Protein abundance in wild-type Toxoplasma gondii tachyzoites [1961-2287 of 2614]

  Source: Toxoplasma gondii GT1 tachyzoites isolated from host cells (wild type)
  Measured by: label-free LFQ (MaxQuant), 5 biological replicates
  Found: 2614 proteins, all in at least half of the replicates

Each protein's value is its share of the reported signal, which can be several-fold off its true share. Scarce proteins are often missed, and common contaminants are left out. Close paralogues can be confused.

Rank	Gene name	Accession	Name	Share (ppm)	Found in
1961	TGGT1_218830	S7V264	Uncharacterized protein	23	5/5
1962	TGGT1_255980	S7UZN5	O-acyltransferase WSD1 C-terminal domain-containing protein	23	5/5
1963	TGGT1_214200	S7UR27	WD domain, G-beta repeat-containing protein	23	5/5
1964	TGGT1_300330	S7UGN1	GCF C-terminal domain-containing protein	23	5/5
1965	TGGT1_278780	S7W8B0	Ubiquitin-like domain-containing protein	23	5/5
1966	TGGT1_218270	A0A125YIV7	Transmembrane protein	22	4/5
1967	TGGT1_267660	S7UHV7	Uncharacterized protein	22	5/5
1968	TGGT1_206340	S7UTS4	Transmembrane protein	22	5/5
1969	TGGT1_203750	S7UV91	N-acetyltransferase B complex (NatB) non catalytic subunit	22	4/5
1970	TGGT1_221190	S7ULL7	Putative mrna cleavage factor family protein	22	5/5
1971	TGGT1_254410	S7W1Z8	Protein phosphatase	22	5/5
1972	TGGT1_230010	S7V2H5	Suppressor of forked domain-containing protein	22	5/5
1973	TGGT1_246040	S7WGU6	MIF4G domain-containing protein	22	5/5
1974	TGGT1_281640	S7W489	Transmembrane protein	22	4/5
1975	TGGT1_260310	A0A125YUY7	ATP-binding cassette transporter ABC.B1	22	5/5
1976	TGGT1_220610	S7UH67	Protein phosphatase 2C domain-containing protein	22	5/5
1977	TGGT1_201760	A0A125YUC8	Uncharacterized protein	22	4/5
1978	TGGT1_226710	A0A125YL47	Transmembrane protein	22	3/5
1979	TGGT1_225890	S7UWV8	PWWP domain-containing protein	22	5/5
1980	TGGT1_297400	S7VZJ3	Transmembrane protein	22	5/5
1981	TGGT1_294220	A0A125YZN6	C6H2-type domain-containing protein	22	5/5
1982	TGGT1_308580	S7US17	Lon protease homolog	22	5/5
1983	TGGT1_289290	S7W4V7	Uncharacterized protein	22	5/5
1984	TGGT1_227450	S7UXE1	Hydrolase, NUDIX family protein	22	5/5
1985	TGGT1_262140	A0A125YPW7	Protein phosphatase methylesterase 1	22	4/5
1986	TGGT1_203170	S7W3V1	OB-fold nucleic acid binding domain-containing protein	22	4/5
1987	TGGT1_268750	A0A125YIH7	Putative peptidyl-prolyl cis-trans isomerase E	22	5/5
1988	TGGT1_275490	S7UQM6	Uncharacterized protein	22	5/5
1989	TGGT1_222410	S7UKA3	Lipase maturation factor 2	22	5/5
1990	TGGT1_259830	S7UYJ8	diacylglycerol kinase (ATP)	22	5/5
1991	TGGT1_265870B	S7VW35	Pantoate-beta-alanine ligase	22	5/5
1992	TGGT1_314900	S7UMH7	LisH protein	22	4/5
1993	TGGT1_240570	S7USA4	Transmembrane protein	22	4/5
1994	TGGT1_315410	S7ULJ3	SAG-related sequence SRS53F	22	5/5
1995	TGGT1_313180	S7UT92	non-specific serine/threonine protein kinase	22	4/5
1996	TGGT1_269770	S7V4H4	WD domain, G-beta repeat-containing protein	22	5/5
1997	TGGT1_245730	S7V190	Phosphatidylinositol-4-phosphate 5-Kinase	21	5/5
1998	TGGT1_226600	A0A125YTV9	Putative syntaxin 5	21	4/5
1999	TGGT1_263660	S7UXS3	Transmembrane protein	21	5/5
2000	TGGT1_249630	S7V075	Glutathione S-transferase, N-terminal domain-containing protein	21	5/5
2001	TGGT1_225000	S7UWV9	Enhancer of polycomb-like protein	21	5/5
2002	TGGT1_232760	A0A125YXL4	Protein phosphatase inhibitor IPP2	21	5/5
2003	TGGT1_293190	A0A125YFF1	Endonuclease/exonuclease/phosphatase family protein	21	5/5
2004	TGGT1_319550	S7VYN4	GDT1 family protein	21	4/5
2005	TGGT1_301130	A0A125YPA9	Transmembrane protein	21	5/5
2006	TGGT1_237260	S7VZ02	Coiled-coil domain containing 124 family protein	21	4/5
2007	TGGT1_262430	S7UXR1	4-hydroxy-3-methylbut-2-en-1-yl diphosphate synthase	21	5/5
2008	TGGT1_227560	S7W5Z1	Putative IWS1 transcription factor	21	5/5
2009	TGGT1_268720	A0A125YTY3	Hrf1 family protein	21	5/5
2010	TGGT1_214780	S7VZD7	Bis(5'-nucleosyl)-tetraphosphatase [asymmetrical]	21	4/5
2011	TGGT1_272550	S7V392	Serine/threonine-protein phosphatase 4 regulatory subunit 3-like central domain-containing protein	21	5/5
2012	TGGT1_238940	S7URR8	GDP-mannose 4,6-dehydratase	21	5/5
2013	TGGT1_215290	A0A125YHC9	Saccharopine dehydrogenase domain-containing protein	21	5/5
2014	TGGT1_281950	S7UW89	Putative membrane protein	21	5/5
2015	TGGT1_269410	A0A125YSR6	STEEP1 domain-containing protein	21	5/5
2016	TGGT1_289250	A0A125YZ76	Peptidyl-prolyl cis-trans isomerase	21	4/5
2017	TGGT1_270650	A0A125YLW1	Deoxyribose-phosphate aldolase	21	5/5
2018	TGGT1_310570	S7UT45	RRM domain-containing protein	21	5/5
2019	TGGT1_290170	S7UP60	Serine/threonine-protein phosphatase	21	5/5
2020	TGGT1_249740	S7WG98	Translation machinery associated tma7 protein	21	5/5
2021	TGGT1_233830	S7WCP0	THUMP domain-containing protein	21	4/5
2022	TGGT1_223672	S7UVX5	3'(2'),5'-bisphosphate nucleotidase 1	21	5/5
2023	TGGT1_255300	S7V2F7	Uncharacterized protein	21	5/5
2024	TGGT1_257560	S7UZF8	WD domain, G-beta repeat-containing protein	21	5/5
2025	TGGT1_300290	S7VUZ7	SNARE domain-containing protein	21	4/5
2026	TGGT1_202900	S7UVM4	Zinc finger (CCCH type) motif-containing protein	20	5/5
2027	TGGT1_299670	S7VV11	Uncharacterized protein	20	5/5
2028	TGGT1_236080	S7VZM2	Replication factor-a protein 1 (Rpa1) subfamily protein	20	5/5
2029	TGGT1_235660	S7URM5	Transmembrane protein	20	5/5
2030	TGGT1_244530	S7UEI5	Uncharacterized protein	20	4/5
2031	TGGT1_215160	S7UQV7	CRAL-TRIO domain-containing protein	20	4/5
2032	TGGT1_260200	S7UY91	RNA helicase	20	5/5
2033	TGGT1_226870A	S7WCU1	Tubulin gamma chain	20	5/5
2034	TGGT1_294270	A0A125YJ52	type I protein arginine methyltransferase	20	5/5
2035	TGGT1_253880	S7VVE9	Elongation of fatty acids protein	20	5/5
2036	TGGT1_265420	A0A125YIY9	At4g15545-like C-terminal domain-containing protein	20	3/5
2037	TGGT1_249310	S7W932	Family UPF0172 protein	20	4/5
2038	TGGT1_219760	A0A125YJQ8	N-acetyltransferase family protein	20	4/5
2039	TGGT1_232780	S7V3J4	Uncharacterized protein	20	4/5
2040	TGGT1_227000	S7WD32	Uncharacterized protein	20	5/5
2041	TGGT1_248110	S7V177	Maf1 regulator	20	4/5
2042	TGGT1_259990	S7UYK6	SAC3/GANP family protein	20	5/5
2043	TGGT1_227060	S7UWX0	Uncharacterized protein	20	5/5
2044	TGGT1_202980	S7UUS6	RRP12 HEAT domain-containing protein	20	5/5
2045	TGGT1_231380	S7WAZ8	DNA-directed RNA polymerase II RPB4	20	4/5
2046	TGGT1_306190	S7VQT7	Uncharacterized protein	19	4/5
2047	TGGT1_300040	A0A125YU09	Ubiquitin-conjugating enzyme subfamily protein	19	4/5
2048	TGGT1_265870A	S7VQB3	Pantoate--beta-alanine ligase	19	4/5
2049	TGGT1_320430	S7VSQ1	Putative cell-cycle-control protein (Translation regulation)	19	4/5
2050	TGGT1_236270	S7URM1	RING-type domain-containing protein	19	5/5
2051	TGGT1_293230	S7VXB0	Protein FAM98A	19	5/5
2052	TGGT1_258540	S7W7J2	Phosphoglycerate mutase family protein	19	5/5
2053	TGGT1_244210	S7UG02	RNA polymerase-associated protein RTF1	19	5/5
2054	TGGT1_313060	S7USK5	Translation initiation factor eIF2B subunit beta	19	5/5
2055	TGGT1_200470	S7WL90	Uncharacterized protein	19	5/5
2056	TGGT1_223880	S7UVV4	Zinc finger, C3HC4 type (RING finger) domain-containing protein	19	5/5
2057	TGGT1_214140	S7VZ47	Uncharacterized protein	19	5/5
2058	TGGT1_230060	S7V2G8	N-alpha-acetyltransferase 40	19	5/5
2059	TGGT1_292235	S7UQ35	RING-type domain-containing protein	19	4/5
2060	TGGT1_269990	S7V3Y2	C2 domain-containing protein	19	5/5
2061	TGGT1_315940	S7UM44	Putative rhoptry protein	19	4/5
2062	TGGT1_239410	S7W039	RNA recognition motif protein	19	5/5
2063	TGGT1_292320	S7W3Z2	tRNA-guanine(15) transglycosylase-like domain-containing protein	19	5/5
2064	TGGT1_297520	S7UKZ6	Proteophosphoglycan PPG1	19	4/5
2065	TGGT1_259720	S7W754	Uncharacterized protein	19	5/5
2066	TGGT1_277870	S7V0A4	Uncharacterized protein	19	5/5
2067	TGGT1_410650	S7UJ47	Tubulin-binding cofactor A	19	4/5
2068	TGGT1_205360	S7W9U2	Transmembrane protein	19	5/5
2069	TGGT1_261410	S7W6W5	Protein-tyrosine-phosphatase	19	5/5
2070	TGGT1_226240	S7WCZ3	Putative bud site selection protein	19	5/5
2071	TGGT1_210095	S7VRW5	cAMP-dependent protein kinase	19	5/5
2072	TGGT1_311920	S7UTV3	GRAM domain-containing protein	19	5/5
2073	TGGT1_270780	A0A125YFP3	DNA-directed RNA polymerase II RPB6	19	5/5
2074	TGGT1_275680	S7UNJ1	ELM2 domain-containing protein	18	5/5
2075	TGGT1_234310	S7UVT4	Casein kinase substrate phosphoprotein PP28 domain-containing protein	18	4/5
2076	TGGT1_209280	S7UJE9	Uncharacterized protein	18	5/5
2077	TGGT1_234470	S7W4G9	Uncharacterized protein	18	5/5
2078	TGGT1_244470	S7VTU9	Uncharacterized protein	18	5/5
2079	TGGT1_235690	A0A125YMN3	Uncharacterized protein	18	3/5
2080	TGGT1_247230	A0A125YHX6	Centrin	18	5/5
2081	TGGT1_304650	S7UTW0	diphosphoinositol-pentakisphosphate 1-kinase	18	4/5
2082	TGGT1_293610	A0A125YRM4	dihydroorotase	18	4/5
2083	TGGT1_232080	S7WJ08	Uncharacterized protein	18	5/5
2084	TGGT1_311260	A0A125YRC4	Calmodulin	18	5/5
2085	TGGT1_226420	S7W5N6	Peptidase family M3 protein	18	5/5
2086	TGGT1_258980	A0A125YIK7	Cell differentiation protein RCD1	18	4/5
2087	TGGT1_235980	S7VZL2	RBR-type E3 ubiquitin transferase	18	4/5
2088	TGGT1_251840	S7UZX7	Uncharacterized protein	18	5/5
2089	TGGT1_264600	A0A125YW61	Transmembrane protein	18	3/5
2090	TGGT1_248990	S7V0I7	Prenylcysteine lyase domain-containing protein	18	4/5
2091	TGGT1_262760	S7W6S4	poly(ADP-ribose) glycohydrolase	18	4/5
2092	TGGT1_306600	A0A125YLJ1	RNA recognition motif-containing protein	18	5/5
2093	TGGT1_262750	S7WE18	Putative histone lysine methyltransferase, SET	18	4/5
2094	TGGT1_226220	S7UX40	Alveolin domain containing intermediate filament IMC9	18	4/5
2095	TGGT1_264000	S7UXI8	Aldehyde dehydrogenase	18	5/5
2096	TGGT1_226340	S7UXI5	PH domain-containing protein	18	4/5
2097	TGGT1_261760	S7UYP1	CDP-alcohol phosphatidyltransferase superfamily protein	18	5/5
2098	TGGT1_249620	S7W8W1	histone deacetylase	18	5/5
2099	TGGT1_248100	S7V159	Synaptobrevin protein	18	4/5
2100	TGGT1_294340	S7VR47	Uncharacterized protein	18	5/5
2101	TGGT1_221610	S7UKI2	ubiquitinyl hydrolase 1	18	5/5
2102	TGGT1_211240	S7UKJ2	peptidyl-tRNA hydrolase	18	5/5
2103	TGGT1_278900	S7UZV4	non-specific serine/threonine protein kinase	18	4/5
2104	TGGT1_272370	S7V359	Transmembrane protein	18	5/5
2105	TGGT1_228660	S7UXX0	Sec7 domain-containing protein	18	5/5
2106	TGGT1_214340	S7UR42	Uncharacterized protein	18	5/5
2107	TGGT1_266320	S7VW57	Glycosyltransferase family protein	18	4/5
2108	TGGT1_288030	S7VY25	Transmembrane protein	18	5/5
2109	TGGT1_227900	S7W5X1	AP2 domain transcription factor AP2X-1	18	5/5
2110	TGGT1_218070	S7V1Z3	Nucleolar complex-associated protein 3 N-terminal domain-containing protein	18	4/5
2111	TGGT1_262710	S7W6R7	Copper transport protein	17	4/5
2112	TGGT1_262935	S7W6U2	Uncharacterized protein	17	5/5
2113	TGGT1_223510	A0A125YHH1	AB hydrolase-1 domain-containing protein	17	5/5
2114	TGGT1_231170	S7V2M8	Structural maintenance of chromosomes protein	17	5/5
2115	TGGT1_310370	S7UTB7	Transmembrane protein	17	5/5
2116	TGGT1_213300	S7UNC9	Uncharacterized protein	17	5/5
2117	TGGT1_232550	A0A125YI64	Uncharacterized protein	17	5/5
2118	TGGT1_273950	A0A125YX47	Putative replication factor C subunit 5	17	4/5
2119	TGGT1_210778	S7UKN8	Hemimethylated DNA binding domain-containing protein	17	4/5
2120	TGGT1_241000	A0A125YQU6	Transmembrane protein	17	4/5
2121	TGGT1_225330	S7WCI4	Transmembrane protein	17	5/5
2122	TGGT1_308950	S7W0Z6	Histidine acid phosphatase superfamily protein	17	5/5
2123	TGGT1_223760	S7UWN8	Uncharacterized protein	17	5/5
2124	TGGT1_285200	S7UNR5	Cleavage and polyadenylation specifity factor protein	17	4/5
2125	TGGT1_310170	S7UT90	Uncharacterized protein	17	5/5
2126	TGGT1_294420	S7UHE6	Programmed cell death protein 2, c-terminal domain-containing protein	17	5/5
2127	TGGT1_320000	S7UK89	SCY kinase (Incomplete catalytic triad)	17	5/5
2128	TGGT1_305770	S7VWE0	ABC transporter, ATP-binding domain-containing protein	17	5/5
2129	TGGT1_215400	A0A125YMD0	RNA recognition motif-containing protein	17	5/5
2130	TGGT1_211670	A0A125YJ43	S1 RNA binding domain-containing protein	17	4/5
2131	TGGT1_208350	S7UJU6	RRM domain-containing protein	17	4/5
2132	TGGT1_223790	S7W4T5	Apicomplexan specific, related protein	17	5/5
2133	TGGT1_320460	S7UJZ9	ABC transporter transmembrane region domain-containing protein	17	5/5
2134	TGGT1_258730	A0A125YGK5	Transmembrane protein	17	5/5
2135	TGGT1_294040	S7UHH8	Putative KDEL endoplasmic reticulum proteinretention receptor 2 (KDELR2)	17	4/5
2136	TGGT1_213790	S7W3M1	CRAL/TRIO domain protein	17	4/5
2137	TGGT1_319720	S7UK66	Uncharacterized protein	17	5/5
2138	TGGT1_294290	A0A125YKE3	Derlin	17	3/5
2139	TGGT1_248320	S7WGM8	Carrier superfamily protein	17	4/5
2140	TGGT1_209680	S7UJB0	Uncharacterized protein	17	4/5
2141	TGGT1_217900	S7V1B7	Uncharacterized protein	17	5/5
2142	TGGT1_270270	A0A125YM81	Family UPF0121 protein	17	4/5
2143	TGGT1_262010	A0A125YUD0	Calmodulin	17	4/5
2144	TGGT1_264770	S7UFT0	Uncharacterized protein	16	4/5
2145	TGGT1_218810	S7V1V2	D-aminoacyl-tRNA deacylase	16	4/5
2146	TGGT1_267560	S7VQ54	Folate-binding protein YgfZ protein	16	5/5
2147	TGGT1_278510	A0A125YZE7	Protein phosphatase 2C domain-containing protein	16	5/5
2148	TGGT1_278670	S7UZL0	Ubiquitin-conjugating enzyme subfamily protein	16	5/5
2149	TGGT1_299200	A0A125YTG7	Trafficking protein particle complex subunit	16	5/5
2150	TGGT1_242790B	S7W0Q0	Putative trichohyalin	16	5/5
2151	TGGT1_278540	S7UZQ8	Uncharacterized protein	16	4/5
2152	TGGT1_212130	S7UWG7	Phospholipase, patatin family protein	16	4/5
2153	TGGT1_201270	S7WB71	Uncharacterized protein	16	5/5
2154	TGGT1_257060	A0A125YVW8	Translation initiation factor sui1 protein	16	5/5
2155	TGGT1_278030	S7W8I6	Transmembrane protein	16	5/5
2156	TGGT1_239710	A0A125YGJ4	Phosphomannomutase	16	4/5
2157	TGGT1_263560	A0A125YKK5	Uncharacterized protein	16	5/5
2158	TGGT1_288620	A0A125YQC5	Sulfhydryl oxidase	16	4/5
2159	TGGT1_271270	S7V3S8	Transmembrane protein	16	5/5
2160	TGGT1_295320	A0A125YVU8	Putative embryo sac development arrest EDA7	16	4/5
2161	TGGT1_315530	S7VV57	CNH domain-containing protein	16	4/5
2162	TGGT1_237150	S7UR45	Putative minor histocompatibility antigen h13	16	5/5
2163	TGGT1_315920	S7W157	DNA-directed RNA polymerase II RPB11A	16	3/5
2164	TGGT1_244870B	S7W7H5	Putative quinone oxidoreductase	16	5/5
2165	TGGT1_275310	A0A125YGK9	U1-type domain-containing protein	16	5/5
2166	TGGT1_216480	S7UKY3	60S ribosomal export protein NMD3	16	5/5
2167	TGGT1_306195	S7VWM6	DUF1764 domain-containing protein	16	5/5
2168	TGGT1_223620	A0A125YTL0	Putative SNARE protein	16	4/5
2169	TGGT1_208580	S7UJM7	DNA ligase	16	5/5
2170	TGGT1_321630	S7UIB8	RNA recognition motif-containing protein	16	5/5
2171	TGGT1_294780	S7UIW7	Tho complex subunit 7	16	5/5
2172	TGGT1_297900	A0A125YFF5	Uncharacterized protein	16	5/5
2173	TGGT1_315080	S7UMI1	Phosphatidylinositol-specific phospholipase C X domain-containing protein	16	5/5
2174	TGGT1_239680	S7W6G6	Uncharacterized protein	15	4/5
2175	TGGT1_294700	S7VRM0	Polynucleotide 5'-hydroxyl-kinase	15	5/5
2176	TGGT1_224600	S7W569	GTP binding protein	15	5/5
2177	TGGT1_293050	A0A125YUQ6	Trafficking protein particle complex subunit	15	5/5
2178	TGGT1_215010	S7UQI3	Protease prsW family protein	15	4/5
2179	TGGT1_316530	S7UL82	Putative myosin heavy chain	15	5/5
2180	TGGT1_320200	S7UK17	SAG-related sequence SRS16A	15	4/5
2181	TGGT1_276130	S7UNK8	Dipeptidyl peptidase 1	15	4/5
2182	TGGT1_243290	S7VTQ4	Transmembrane protein	15	5/5
2183	TGGT1_280540	S7W9G6	HEAT repeat-containing protein	15	5/5
2184	TGGT1_216530	S7UM11	Ribosome recycling factor protein	15	4/5
2185	TGGT1_288600	S7VY82	WD domain, G-beta repeat-containing protein	15	5/5
2186	TGGT1_260610	S7UYZ0	Methyltransferase	15	5/5
2187	TGGT1_248290	S7V0K5	WD domain, G-beta repeat-containing protein	15	5/5
2188	TGGT1_273840	S7WCI1	Brix domain-containing protein	15	4/5
2189	TGGT1_236620	S7UQM1	non-specific serine/threonine protein kinase	15	5/5
2190	TGGT1_297150	S7UL00	MORN repeat-containing protein	15	5/5
2191	TGGT1_249730	S7V0M6	ARM repeat protein	15	5/5
2192	TGGT1_282170	S7UVP7	CRAL/TRIO domain protein	15	4/5
2193	TGGT1_208740	S7UIK4	Putative microneme protein	15	4/5
2194	TGGT1_258030	S7UYK5	DNA polymerase	15	4/5
2195	TGGT1_200460	A0A125YFH7	Uncharacterized protein	15	5/5
2196	TGGT1_239610	S7URV2	Transmembrane protein	15	5/5
2197	TGGT1_270960	S7WDA9	Digestive organ expansion factor-like protein	15	4/5
2198	TGGT1_249350	S7W936	Esterase/lipase/thioesterase domain-containing protein	15	3/5
2199	TGGT1_279330	A0A125YGI8	DEAD/DEAH box helicase family protein	14	4/5
2200	TGGT1_274070	S7WJZ3	ThiF family protein	14	4/5
2201	TGGT1_305930	S7VWP3	Uncharacterized protein	14	4/5
2202	TGGT1_289570	S7VXP5	Phosphatidylinositol transfer protein	14	5/5
2203	TGGT1_243280A	S7W0S3	Met-10+ like-protein	14	4/5
2204	TGGT1_237500	S7UR00	Protein phosphatase 2C domain-containing protein	14	5/5
2205	TGGT1_268260	S7WL56	Uncharacterized protein	14	5/5
2206	TGGT1_246620	S7WGZ1	G10 family protein	14	5/5
2207	TGGT1_261520	S7UYA0	Putative nucleolar GTP-binding protein 1	14	5/5
2208	TGGT1_239870	S7W6E3	CBS domain-containing protein	14	5/5
2209	TGGT1_294180	S7VX11	tRNA (guanine-N(7)-)-methyltransferase	14	4/5
2210	TGGT1_321690	S7UJ70	Transmembrane protein	14	4/5
2211	TGGT1_289080	S7VYE5	HEAT repeat-containing protein	14	4/5
2212	TGGT1_264090	S7UXK1	Uncharacterized protein	14	5/5
2213	TGGT1_210810	A0A125YQ77	Uncharacterized protein	14	3/5
2214	TGGT1_217555	S7V1I5	Uncharacterized protein	14	4/5
2215	TGGT1_305910	S7UIE6	Rhodanese domain-containing protein	14	4/5
2216	TGGT1_313930	S7W2G3	Transmembrane protein	14	5/5
2217	TGGT1_221410	S7W089	Actin-like protein ALP4	14	5/5
2218	TGGT1_203080	A0A125YL77	RNA recognition motif-containing protein	14	5/5
2219	TGGT1_259000	S7UYS8	ER membrane protein complex subunit 4	14	4/5
2220	TGGT1_313830	S7W2H0	AARP2CN (NUC121) domain-containing protein	14	4/5
2221	TGGT1_258500	S7W7I8	Ribosomal RNA-processing protein 7 C-terminal domain-containing protein	14	4/5
2222	TGGT1_311100	S7UU40	Zinc finger (CCCH type) motif-containing protein	14	4/5
2223	TGGT1_236030	S7VZL8	Hikeshi-like N-terminal domain-containing protein	14	5/5
2224	TGGT1_251490	S7V032	ACR, COG2135 domain-containing protein	14	5/5
2225	TGGT1_295680	A0A125YFJ1	Putative periodic tryptophan protein PWP2	14	4/5
2226	TGGT1_272720	S7V416	mRNA (guanine-N(7))-methyltransferase	14	5/5
2227	TGGT1_269480	S7V4E8	Adaptor complexes medium subunit family protein	14	4/5
2228	TGGT1_215680	S7UPZ0	SAG-related sequence SRS18	14	4/5
2229	TGGT1_242730	S7W0J9	guanylate kinase	14	4/5
2230	TGGT1_205540	S7UV16	ATP-dependent RNA helicase	14	4/5
2231	TGGT1_222240	S7UL94	Uncharacterized protein	14	4/5
2232	TGGT1_255250	S7V2F4	Putative tRNA (Cytosine(34)-C(5))-methyltransferase	14	4/5
2233	TGGT1_278440	S7UZS0	Putative SWI2/SNF2 Brahma	14	5/5
2234	TGGT1_279320	S7VQ21	Poly(A) RNA polymerase mitochondrial-like central palm domain-containing protein	14	4/5
2235	TGGT1_315860	S7VUW3	ubiquitinyl hydrolase 1	14	5/5
2236	TGGT1_304900	A0A125YW53	Transmembrane protein	13	4/5
2237	TGGT1_214610	S7URE5	TPPC8 first Ig-like domain-containing protein	13	4/5
2238	TGGT1_227830	S7UXS1	Putative mitochondrial inner membrane translocase TIM44	13	3/5
2239	TGGT1_204370	A0A125YZ99	Mitochondrial pyruvate carrier	13	3/5
2240	TGGT1_288340	S7UQ83	UBX domain-containing protein	13	5/5
2241	TGGT1_266450	A0A125YWB4	Lysine decarboxylase family protein	13	5/5
2242	TGGT1_260140	S7UYK9	mannose-6-phosphate isomerase	13	5/5
2243	TGGT1_251480	S7W8Q0	ATP-dependent RNA helicase	13	4/5
2244	TGGT1_252500	S7VW49	Polo kinase	13	3/5
2245	TGGT1_224200	S7UW42	tRNA pseudouridine synthase	13	5/5
2246	TGGT1_214150	A0A125YMS8	Putative mitochondrial inner membrane translocase subunit TIM17	13	3/5
2247	TGGT1_300020	S7UGU9	ATP-dependent metallopeptidase HflB subfamily protein	13	5/5
2248	TGGT1_247700	S7V1L6	AP2 domain transcription factor AP2XII-4	13	4/5
2249	TGGT1_248980	S7W966	NudC family protein	13	5/5
2250	TGGT1_251770	S7W8M4	Transmembrane protein	13	4/5
2251	TGGT1_272490	A0A125YHL0	Protoporphyrinogen oxidase	13	5/5
2252	TGGT1_226040	A0A125YWI4	Calmodulin	13	3/5
2253	TGGT1_264050	A0A125YSJ6	Ubiquitin-conjugating enzyme subfamily protein	13	5/5
2254	TGGT1_221590	A0A125YN04	Dual specificity phosphatase, catalytic domain-containing protein	13	5/5
2255	TGGT1_231040	S7V266	3' exoribonuclease family, domain 1 domain-containing protein	13	5/5
2256	TGGT1_291630	S7VXG3	Uncharacterized protein	13	3/5
2257	TGGT1_297830	S7VTK3	Uncharacterized protein	13	5/5
2258	TGGT1_314000	S7UUH0	Peptide-methionine (R)-S-oxide reductase	13	4/5
2259	TGGT1_261030	S7UYG7	Pyridine nucleotide-disulfide oxidoreductase domain-containing protein	13	5/5
2260	TGGT1_240450	A0A125YYB9	Maf family protein	13	5/5
2261	TGGT1_306290	S7UH76	DNA-directed RNA polymerase subunit	13	5/5
2262	TGGT1_313770	S7UU48	Uncharacterized protein	13	5/5
2263	TGGT1_257430	S7UZ91	Uncharacterized protein	13	4/5
2264	TGGT1_230590	S7V2A9	Chitobiosyldiphosphodolichol beta-mannosyltransferase	13	4/5
2265	TGGT1_260470	S7UYP3	Putative heat shock protein DNAJ pfj4	13	3/5
2266	TGGT1_312220	S7UTH6	Putative mitochondrial inner membrane translocase subunit TIM17	13	3/5
2267	TGGT1_312490	S7UTQ7	Uncharacterized protein	13	4/5
2268	TGGT1_315720	S7UM29	Smg-4/UPF3 family protein	13	5/5
2269	TGGT1_259650	S7WEG0	C2H2-type domain-containing protein	13	5/5
2270	TGGT1_232020	S7WBQ3	Transmembrane protein	13	4/5
2271	TGGT1_260870	A0A125YKJ4	Zinc finger cdgsh type protein	13	4/5
2272	TGGT1_250800	S7W8S6	AP2 domain transcription factor AP2XII-8	13	5/5
2273	TGGT1_227850	S7UXC3	Peptidyl-prolyl cis-trans isomerase	13	5/5
2274	TGGT1_222192	S7UL89	Protein HGH1 C-terminal domain-containing protein	13	3/5
2275	TGGT1_275770	S7UNH1	B-cell receptor-associated 31-like protein	12	4/5
2276	TGGT1_225870	S7UXB1	Uncharacterized protein	12	5/5
2277	TGGT1_247380	S7W9R4	LEM3/CDC50 family protein	12	4/5
2278	TGGT1_313150	S7UTJ0	Sugar phosphate phosphatase	12	3/5
2279	TGGT1_241880	S7USB2	Phosphodiesterase	12	4/5
2280	TGGT1_261980	S7W6J8	Gorasp2-prov protein	12	4/5
2281	TGGT1_258100	S7W7F7	TPR repeat region protein	12	5/5
2282	TGGT1_225020	S7W514	Uncharacterized protein	12	5/5
2283	TGGT1_274120	S7WJZ8	Uncharacterized protein	12	4/5
2284	TGGT1_208400B	S7UJV1	Uncharacterized protein	12	5/5
2285	TGGT1_297120	S7VTR9	Uncharacterized protein	12	3/5
2286	TGGT1_230100	A0A125YFJ9	ER membrane protein complex subunit 3	12	3/5
2287	TGGT1_228130	S7UX91	START domain-containing protein	12	4/5